SAOUHSC_00160 (MurR/RpiR family transcriptional regulator), Staphylococcus aureus

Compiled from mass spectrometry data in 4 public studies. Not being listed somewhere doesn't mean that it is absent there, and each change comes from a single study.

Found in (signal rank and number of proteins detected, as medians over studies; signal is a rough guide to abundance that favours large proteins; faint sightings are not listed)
• cultured cells — no. 880 of 1600 (3 studies, 590 to 980)

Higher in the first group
• monensin-resistant mutant 2 vs susceptible parent strain, in Staphylococcus aureus USA300 JE2 strains grown in Mueller-Hinton broth: 1.4× (n=2)
• monensin-resistant mutant 4 vs susceptible parent strain, in Staphylococcus aureus USA300 JE2 strains grown in Mueller-Hinton broth: 1.8× (n=2)

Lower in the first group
• monensin-resistant mutant 1 vs susceptible parent strain, in Staphylococcus aureus USA300 JE2 strains grown in Mueller-Hinton broth: 1.4× (n=2)
• 3.13 µM I16 vs DMSO, exponential phase, in Staphylococcus aureus NCTC 8325 cultures in exponential growth phase: 3.7× (n=3)
• 0.39 µM I16 vs DMSO, stationary phase, in Staphylococcus aureus NCTC 8325 cultures in stationary growth phase: 1.8× (n=3)
• 3.13 µM I16 vs DMSO, stationary phase, in Staphylococcus aureus NCTC 8325 cultures in stationary growth phase: 4.1× (n=3)